## MYL6B (Myosin light chain 6B), Macaca fascicularis [A0A2K5VJN7]

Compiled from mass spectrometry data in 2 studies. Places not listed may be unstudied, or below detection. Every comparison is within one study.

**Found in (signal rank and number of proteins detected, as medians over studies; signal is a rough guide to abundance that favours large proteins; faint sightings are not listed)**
cerebral cortex	#1300 of 5300 (1 study)
spinal cord	#1300 of 5200 (1 study)

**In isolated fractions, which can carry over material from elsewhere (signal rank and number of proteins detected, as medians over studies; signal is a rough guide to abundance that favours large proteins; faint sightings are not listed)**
cerebral cortex, synaptosomes	#1200 of 7900 (1 study)